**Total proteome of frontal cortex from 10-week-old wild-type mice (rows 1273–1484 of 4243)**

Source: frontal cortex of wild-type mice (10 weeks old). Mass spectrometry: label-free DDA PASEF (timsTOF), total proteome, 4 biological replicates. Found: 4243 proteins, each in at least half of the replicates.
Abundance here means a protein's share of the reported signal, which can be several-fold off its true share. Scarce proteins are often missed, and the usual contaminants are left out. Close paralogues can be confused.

| gene name | accession | description | abundance (ppm) |
| --- | --- | --- | --- |
| Paics | Q9DCL9 | Bifunctional phosphoribosylaminoimidazole carboxylase/phosphoribosylaminoimidazole succinocarboxamide synthetase | 110 |
| Rpl19 | P84099 | Large ribosomal subunit protein eL19 | 110 |
| Setd7 | Q8VHL1 | Histone-lysine N-methyltransferase SETD7 | 110 |
| Dhx9 | O70133 | ATP-dependent RNA helicase A | 110 |
| Snx27 | Q3UHD6 | Sorting nexin-27 | 110 |
| Dhx29 | Q6PGC1 | ATP-dependent RNA helicase DHX29 | 110 |
| Plppr3 | Q7TPB0 | Phospholipid phosphatase-related protein type 3 | 110 |
| Iqsec2 | Q5DU25 | IQ motif and SEC7 domain-containing protein 2 | 110 |
| Ubqln4 | Q99NB8 | Ubiquilin-4 | 110 |
| Fbxl16 | A2RT62 | F-box/LRR-repeat protein 16 | 110 |
| Copb2 | O55029 | Coatomer subunit beta' | 110 |
| Apoh | Q01339 | Beta-2-glycoprotein 1 | 110 |
| Cacnb4 | Q8R0S4 | Voltage-dependent L-type calcium channel subunit beta-4 | 110 |
| Lrrc47 | Q505F5 | Leucine-rich repeat-containing protein 47 | 110 |
| Eif2s2 | Q99L45 | Eukaryotic translation initiation factor 2 subunit 2 | 110 |
| Gsta4 | P24472 | Glutathione S-transferase A4 | 110 |
| Arcn1 | Q5XJY5 | Coatomer subunit delta | 110 |
| Sh3bgrl | Q9JJU8 | Adapter Sh3bgrl | 110 |
| Ppp1r9b | Q6R891 | Neurabin-2 | 110 |
| Ubap2l | Q80X50 | Ubiquitin-associated protein 2-like | 110 |
| Pgm2l1 | Q8CAA7 | Glucose 1,6-bisphosphate synthase | 110 |
| Pgls | Q9CQ60 | 6-phosphogluconolactonase | 110 |
| Hacd3 | Q8K2C9 | Very-long-chain (3R)-3-hydroxyacyl-CoA dehydratase 3 | 110 |
| Myh11 | O08638 | Myosin-11 | 110 |
| Adgrl1 | Q80TR1 | Adhesion G protein-coupled receptor L1 | 110 |
| Mical3 | Q8CJ19 | [F-actin]-monooxygenase MICAL3 | 110 |
| Lrrc7 | Q80TE7 | Leucine-rich repeat-containing protein 7 | 110 |
| Fah | P35505 | Fumarylacetoacetase | 110 |
| Lmnb1 | P14733 | Lamin-B1 | 110 |
| Eprs1 | Q8CGC7 | Bifunctional glutamate/proline--tRNA ligase | 110 |
| Egfr | Q01279 | Epidermal growth factor receptor | 110 |
| Ppp1cc | P63087 | Serine/threonine-protein phosphatase PP1-gamma catalytic subunit | 110 |
| Snx1 | Q9WV80 | Sorting nexin-1 | 110 |
| Emd | O08579 | Emerin | 110 |
| Rnh1 | Q91VI7 | Ribonuclease inhibitor | 110 |
| Ociad1 | Q9CRD0 | OCIA domain-containing protein 1 | 110 |
| Scamp3 | O35609 | Secretory carrier-associated membrane protein 3 | 110 |
| Tprg1l | Q9DBS2 | Tumor protein p63-regulated gene 1-like protein | 110 |
| Pmm1 | O35621 | Phosphomannomutase 1 | 110 |
| Ermp1 | Q3UVK0 | Endoplasmic reticulum metallopeptidase 1 | 110 |
| Ckm | P07310 | Creatine kinase M-type | 110 |
| Prxl2a | Q9CYH2 | Peroxiredoxin-like 2A | 110 |
| Bcap31 | Q61335 | B-cell receptor-associated protein 31 | 110 |
| Dhx36 | Q8VHK9 | ATP-dependent DNA/RNA helicase DHX36 | 110 |
| Epha4 | Q03137 | Ephrin type-A receptor 4 | 110 |
| Rps15 | P62843 | Small ribosomal subunit protein uS19 | 100 |
| Hebp1 | Q9R257 | Heme-binding protein 1 | 100 |
| Kif28 | D3YXS5 | Kinesin-like protein KIF28 | 100 |
| Pdcd6 | P12815 | Programmed cell death protein 6 | 100 |
| Ctsl | P06797 | Procathepsin L | 100 |
| Thrap3 | Q569Z6 | Thyroid hormone receptor-associated protein 3 | 100 |
| Serpina1e | Q00898 | Alpha-1-antitrypsin 1-5 | 100 |
| Cotl1 | Q9CQI6 | Coactosin-like protein | 100 |
| Adprs | Q8CG72 | ADP-ribosylhydrolase ARH3 | 100 |
| Mb21d2 | Q8C525 | Nucleotidyltransferase MB21D2 | 100 |
| Armc1 | Q9D7A8 | Armadillo repeat-containing protein 1 | 100 |
| Hdlbp | Q8VDJ3 | Vigilin | 100 |
| Itpa | Q9D892 | Inosine triphosphate pyrophosphatase | 100 |
| Psmb2 | Q9R1P3 | Proteasome subunit beta type-2 | 100 |
| Jph1 | Q9ET80 | Junctophilin-1 | 100 |
| Naxd | Q9CZ42 | ATP-dependent (S)-NAD(P)H-hydrate dehydratase | 100 |
| Nova1 | Q9JKN6 | RNA-binding protein Nova-1 | 100 |
| Strn4 | P58404 | Striatin-4 | 100 |
| Psmb5 | O55234 | Proteasome subunit beta type-5 | 100 |
| C3 | P01027 | Complement C3 | 100 |
| Huwe1 | Q7TMY8 | E3 ubiquitin-protein ligase HUWE1 | 100 |
| Rab11b | P46638 | Ras-related protein Rab-11B | 100 |
| Syn3 | Q8JZP2 | Synapsin-3 | 100 |
| Acsl6 | Q91WC3 | Long-chain-fatty-acid--CoA ligase 6 | 100 |
| Rock1 | P70335 | Rho-associated protein kinase 1 | 100 |
| Ctsb | P10605 | Cathepsin B | 100 |
| Lrpprc | Q6PB66 | Leucine-rich PPR motif-containing protein, mitochondrial | 100 |
| Slc30a3 | P97441 | Probable proton-coupled zinc antiporter SLC30A3 | 100 |
| Ctbp1 | O88712 | C-terminal-binding protein 1 | 100 |
| Pcsk1n | Q9QXV0 | ProSAAS | 100 |
| Atic | Q9CWJ9 | Bifunctional purine biosynthesis protein ATIC | 100 |
| Csde1 | Q91W50 | Cold shock domain-containing protein E1 | 100 |
| Usp14 | Q9JMA1 | Ubiquitin carboxyl-terminal hydrolase 14 | 100 |
| Fubp1 | Q91WJ8 | Far upstream element-binding protein 1 | 100 |
| Ogt | Q8CGY8 | UDP-N-acetylglucosamine--peptide N-acetylglucosaminyltransferase 110 kDa subunit | 100 |
| Pcdhga4 | Q91XY4 | Protocadherin gamma-A4 | 100 |
| Ppt1 | O88531 | Palmitoyl-protein thioesterase 1 | 100 |
| Itgav | P43406 | Integrin alpha-V | 100 |
| Shisa7 | Q8C3Q5 | Protein shisa-7 | 100 |
| Cplane1 | Q8CE72 | Ciliogenesis and planar polarity effector 1 | 100 |
| Chn1 | Q91V57 | N-chimaerin | 100 |
| Nlgn3 | Q8BYM5 | Neuroligin-3 | 100 |
| Hycc2 | Q8C729 | Hyccin 2 | 100 |
| Hmox2 | O70252 | Heme oxygenase 2 | 100 |
| Kif2a | P28740 | Kinesin-like protein KIF2A | 100 |
| Nqo2 | Q9JI75 | Ribosyldihydronicotinamide dehydrogenase [quinone] | 100 |
| Rpl27a | P14115 | Large ribosomal subunit protein uL15 | 100 |
| Pdap1 | Q3UHX2 | 28 kDa heat- and acid-stable phosphoprotein | 100 |
| Acp1 | Q9D358 | Low molecular weight phosphotyrosine protein phosphatase | 100 |
| Tbcb | Q9D1E6 | Tubulin-folding cofactor B | 100 |
| Manf | Q9CXI5 | Mesencephalic astrocyte-derived neurotrophic factor | 100 |
| Septin9 | Q80UG5 | Septin-9 | 100 |
| As3mt | Q91WU5 | Arsenite methyltransferase | 100 |
| Eif4g1 | Q6NZJ6 | Eukaryotic translation initiation factor 4 gamma 1 | 99 |
| Kif5c | P28738 | Kinesin heavy chain isoform 5C | 99 |
| Erh | P84089 | Enhancer of rudimentary homolog | 99 |
| Pfdn1 | Q9CWM4 | Prefoldin subunit 1 | 99 |
| Krt18 | P05784 | Keratin, type I cytoskeletal 18 | 99 |
| Cep290 | Q6A078 | Centrosomal protein of 290 kDa | 99 |
| Zc2hc1a | Q8BJH1 | Zinc finger C2HC domain-containing protein 1A | 99 |
| Kit | P05532 | Mast/stem cell growth factor receptor Kit | 99 |
| Itgb1 | P09055 | Integrin beta-1 | 99 |
| Aimp1 | P31230 | Aminoacyl tRNA synthase complex-interacting multifunctional protein 1 | 98 |
| Lrrc57 | Q9D1G5 | Leucine-rich repeat-containing protein 57 | 98 |
| Rps21 | Q9CQR2 | Small ribosomal subunit protein eS21 | 98 |
| Nedd4l | Q8CFI0 | E3 ubiquitin-protein ligase NEDD4-like | 98 |
| Myo6 | Q64331 | Unconventional myosin-VI | 98 |
| Cul1 | Q9WTX6 | Cullin-1 | 98 |
| Ndufb11 | O09111 | NADH dehydrogenase [ubiquinone] 1 beta subcomplex subunit 11, mitochondrial | 98 |
| Sarnp | Q9D1J3 | SAP domain-containing ribonucleoprotein | 98 |
| Syt7 | Q9R0N7 | Synaptotagmin-7 | 98 |
| Gabra1 | P62812 | Gamma-aminobutyric acid receptor subunit alpha-1 | 98 |
| Prrt1 | O35449 | Proline-rich transmembrane protein 1 | 98 |
| Rab22a | P35285 | Ras-related protein Rab-22A | 98 |
| Epn2 | Q8CHU3 | Epsin-2 | 98 |
| Slc8a1 | P70414 | Sodium/calcium exchanger 1 | 98 |
| Lrpap1 | P55302 | Alpha-2-macroglobulin receptor-associated protein | 98 |
| Coro7 | Q9D2V7 | Coronin-7 | 98 |
| Cyria | Q8BHZ0 | CYFIP-related Rac1 interactor A | 98 |
| Rab18 | P35293 | Ras-related protein Rab-18 | 98 |
| Aldh1b1 | Q9CZS1 | Aldehyde dehydrogenase X, mitochondrial | 98 |
| Afg3l2 | Q8JZQ2 | Mitochondrial inner membrane m-AAA protease component AFG3L2 | 97 |
| Eif3c | Q8R1B4 | Eukaryotic translation initiation factor 3 subunit C | 97 |
| Abca13 | Q5SSE9 | ATP-binding cassette sub-family A member 13 | 97 |
| Tbc1d10b | Q8BHL3 | TBC1 domain family member 10B | 97 |
| Rps23 | P62267 | Small ribosomal subunit protein uS12 | 97 |
| G3bp1 | P97855 | Ras GTPase-activating protein-binding protein 1 | 97 |
| Apmap | Q9D7N9 | Adipocyte plasma membrane-associated protein | 97 |
| Maob | Q8BW75 | Amine oxidase [flavin-containing] B | 97 |
| Ppfia2 | Q8BSS9 | Liprin-alpha-2 | 97 |
| Decr1 | Q9CQ62 | 2,4-dienoyl-CoA reductase [(3E)-enoyl-CoA-producing], mitochondrial | 96 |
| Ptpn11 | P35235 | Tyrosine-protein phosphatase non-receptor type 11 | 96 |
| Sh3gl3 | Q62421 | Endophilin-A3 | 96 |
| Rap2b | P61226 | Ras-related protein Rap-2b | 96 |
| Eif4e | P63073 | Eukaryotic translation initiation factor 4E | 96 |
| Atg3 | Q9CPX6 | Ubiquitin-like-conjugating enzyme ATG3 | 95 |
| Rbm26 | Q6NZN0 | RNA-binding protein 26 | 95 |
| Naxe | Q8K4Z3 | NAD(P)H-hydrate epimerase | 95 |
| Dnah12 | Q3V0Q1 | Dynein axonemal heavy chain 12 | 95 |
| Rimbp2 | Q80U40 | RIMS-binding protein 2 | 95 |
| Psmd3 | P14685 | 26S proteasome non-ATPase regulatory subunit 3 | 95 |
| Sub1 | P11031 | Activated RNA polymerase II transcriptional coactivator p15 | 95 |
| Evl | P70429 | Ena/VASP-like protein | 94 |
| Psmc5 | P62196 | 26S proteasome regulatory subunit 8 | 94 |
| Acat2 | Q8CAY6 | Acetyl-CoA acetyltransferase, cytosolic | 94 |
| Cdk18 | Q04899 | Cyclin-dependent kinase 18 | 94 |
| Cbx3 | P23198 | Chromobox protein homolog 3 | 94 |
| Phyhipl | Q8BGT8 | Phytanoyl-CoA hydroxylase-interacting protein-like | 94 |
| Adam22 | Q9R1V6 | Disintegrin and metalloproteinase domain-containing protein 22 | 94 |
| Acad9 | Q8JZN5 | Complex I assembly factor ACAD9, mitochondrial | 94 |
| Gfpt1 | P47856 | Glutamine--fructose-6-phosphate aminotransferase [isomerizing] 1 | 94 |
| Yme1l1 | O88967 | ATP-dependent zinc metalloprotease YME1L1 | 94 |
| Fkbp3 | Q62446 | Peptidyl-prolyl cis-trans isomerase FKBP3 | 94 |
| Klc1 | O88447 | Kinesin light chain 1 | 94 |
| Eps15l1 | Q60902 | Epidermal growth factor receptor substrate 15-like 1 | 94 |
| Samm50 | Q8BGH2 | Sorting and assembly machinery component 50 homolog | 94 |
| Ruvbl2 | Q9WTM5 | RuvB-like 2 | 93 |
| Fabp7 | P51880 | Fatty acid-binding protein, brain | 93 |
| Lta4h | P24527 | Leukotriene A-4 hydrolase | 93 |
| Glg1 | Q61543 | Golgi apparatus protein 1 | 93 |
| Efr3b | Q6ZQ18 | Protein EFR3 homolog B | 93 |
| Mgll | O35678 | Monoglyceride lipase | 93 |
| Cuta | Q9CQ89 | Protein CutA | 93 |
| Arhgap32 | Q811P8 | Rho GTPase-activating protein 32 | 93 |
| Rps28 | P62858 | Small ribosomal subunit protein eS28 | 93 |
| Nfs1 | Q9Z1J3 | Cysteine desulfurase | 93 |
| Hadhb | Q99JY0 | Trifunctional enzyme subunit beta, mitochondrial | 93 |
| Osbp2 | Q5QNQ6 | Oxysterol-binding protein 2 | 93 |
| Cops7a | Q9CZ04 | COP9 signalosome complex subunit 7a | 92 |
| Ddx6 | P54823 | Probable ATP-dependent RNA helicase DDX6 | 92 |
| Cox7a2 | P48771 | Cytochrome c oxidase subunit 7A2, mitochondrial | 92 |
| Ptpra | P18052 | Receptor-type tyrosine-protein phosphatase alpha | 92 |
| Chmp5 | Q9D7S9 | Charged multivesicular body protein 5 | 92 |
| Serpinb6 | Q60854 | Serpin B6 | 92 |
| Stub1 | Q9WUD1 | E3 ubiquitin-protein ligase CHIP | 92 |
| Rpl28 | P41105 | Large ribosomal subunit protein eL28 | 92 |
| Armc10 | Q9D0L7 | Armadillo repeat-containing protein 10 | 91 |
| Astn2 | Q80Z10 | Astrotactin-2 | 91 |
| Ablim1 | Q8K4G5 | Actin-binding LIM protein 1 | 91 |
| Anln | Q8K298 | Anillin | 91 |
| Ppp2r5b | Q6PD28 | Serine/threonine-protein phosphatase 2A 56 kDa regulatory subunit beta isoform | 91 |
| Atxn2l | Q7TQH0 | Ataxin-2-like protein | 91 |
| Gstm5 | P48774 | Glutathione S-transferase Mu 5 | 91 |
| Kmt2a | P55200 | Histone-lysine N-methyltransferase 2A | 91 |
| Sf1 | Q64213 | Splicing factor 1 | 91 |
| Rap1gap | A2ALS5 | Rap1 GTPase-activating protein 1 | 91 |
| Crat | P47934 | Carnitine O-acetyltransferase | 91 |
| Dnajb2 | Q9QYI5 | DnaJ homolog subfamily B member 2 | 91 |
| Gabbr2 | Q80T41 | Gamma-aminobutyric acid type B receptor subunit 2 | 90 |
| Eea1 | Q8BL66 | Early endosome antigen 1 | 90 |
| Fbl | P35550 | rRNA 2'-O-methyltransferase fibrillarin | 90 |
| Spag9 | Q58A65 | C-Jun-amino-terminal kinase-interacting protein 4 | 90 |
| Ruvbl1 | P60122 | RuvB-like 1 | 90 |
| Gng12 | Q9DAS9 | Guanine nucleotide-binding protein G(I)/G(S)/G(O) subunit gamma-12 | 90 |
| Dnaja2 | Q9QYJ0 | DnaJ homolog subfamily A member 2 | 90 |
| Snx5 | Q9D8U8 | Sorting nexin-5 | 90 |
| Twf2 | Q9Z0P5 | Twinfilin-2 | 90 |
| Tecpr1 | Q80VP0 | Tectonin beta-propeller repeat-containing protein 1 | 90 |
| Btbd17 | Q9DB72 | BTB/POZ domain-containing protein 17 | 90 |
| Kcnab2 | P62482 | Voltage-gated potassium channel subunit beta-2 | 89 |
| Cc2d1a | Q8K1A6 | Coiled-coil and C2 domain-containing protein 1A | 89 |
| Scfd1 | Q8BRF7 | Sec1 family domain-containing protein 1 | 89 |
| Psmd9 | Q9CR00 | 26S proteasome non-ATPase regulatory subunit 9 | 89 |
| Rap1gap2 | Q5SVL6 | Rap1 GTPase-activating protein 2 | 89 |
| Dact3 | Q0PHV7 | Dapper homolog 3 | 89 |
| Dlgap1 | Q9D415 | Disks large-associated protein 1 | 89 |
| Skp1 | Q9WTX5 | S-phase kinase-associated protein 1 | 89 |